== Aedes aegypti Uncharacterized protein (5564363) [A0A6I8U0F3] ==

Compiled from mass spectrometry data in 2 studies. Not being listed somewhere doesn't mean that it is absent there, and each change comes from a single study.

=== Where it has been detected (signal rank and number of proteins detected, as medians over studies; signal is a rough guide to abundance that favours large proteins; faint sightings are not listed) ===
* Aag-2 cells (Aedes aegypti with Chikungunya virus) — rank 550 of 1300 (1 study)
* Aag-2 cells — rank 730 of 1400 (1 study)
* testis (Aedes aegypti with Wolbachia pipientis) — rank 1500 of 2400 (1 study)